AP2A1, AP-2 complex subunit alpha in Sus scrofa [I3LK24]

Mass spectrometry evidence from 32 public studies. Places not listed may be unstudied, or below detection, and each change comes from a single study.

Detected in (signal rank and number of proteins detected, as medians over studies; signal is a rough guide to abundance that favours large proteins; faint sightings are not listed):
caudate nucleus  #83 of 5100 (1 study)
cerebral cortex  #110 of 4600 (1 study)
pituitary gland  #300 of 6400 (1 study)
anterior pituitary cells  #310 of 6400 (1 study)
pancreatic ductal organoids  #460 of 8300 (1 study)
small intestine submucosa  #290 of 1300 (1 study)
lung upper lobe  #440 of 2900 (1 study)
endometrium  #600 of 5100 (1 study)
lung lower lobe  #470 of 3200 (1 study)
jejunum (Sus scrofa domesticus with Porcine epidemic diarrhea virus)  #330 of 1300 (1 study)
glomerulus  #350 of 1400 (1 study)
jejunum  #350 of 1300 (1 study)
lung  #700 of 4200 (2 studies, 510 to 890)
artery  #510 of 2100 (1 study)
duodenum  #660 of 3500 (1 study)
liver  #700 of 3700 (2 studies, 630 to 780)
oocytes  #480 of 1700 (1 study)
breast  #560 of 2200 (1 study)
pancreas  #960 of 6500 (2 studies, 840 to 1100)
kidney  #700 of 3300 (1 study)
granulosa cells  #740 of 3700 (2 studies, 470 to 1000)
jejunum  #740 of 3500 (1 study)
left ventricle  #900 of 5000 (1 study)
left atrium  #950 of 5200 (1 study)
airway leukocytes  #650 of 2400 (1 study)
right ventricle  #950 of 5000 (1 study)
right atrium  #1000 of 5200 (1 study)
cecum  #920 of 3500 (1 study)
distal colon  #900 of 3200 (1 study)
proximal colon  #940 of 3500 (1 study)
lung  #840 of 2800 (2 studies, 520 to 1200)
vocal fold  #650 of 1600 (1 study)
stomach pylorus  #970 of 3000 (1 study)
peripheral blood mononuclear cells  #980 of 2800 (1 study)
ileum  #1100 of 3300 (1 study)
heart  #760 of 1400 (1 study)
IPEC-J2 cells  #1000 of 2000 (1 study)
longissimus dorsi muscle  #1600 of 5100 (1 study)
stomach fundus  #1200 of 2400 (1 study)
skeletal muscle  #1600 of 3000 (1 study)
heart left ventricle  #1800 of 3500 (1 study)
IPEC-J2 cells (Sus scrofa with Salmonella enterica)  #1400 of 2100 (1 study)

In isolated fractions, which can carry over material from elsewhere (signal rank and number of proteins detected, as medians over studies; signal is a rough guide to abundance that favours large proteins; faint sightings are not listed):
liver, microsomes  #220 of 1800 (1 study)
liver, microsomes  #210 of 1600 (1 study)
breast, decellularized extracellular matrix  #210 of 1300 (1 study)
artery, decellularized extracellular matrix  #410 of 2400 (1 study)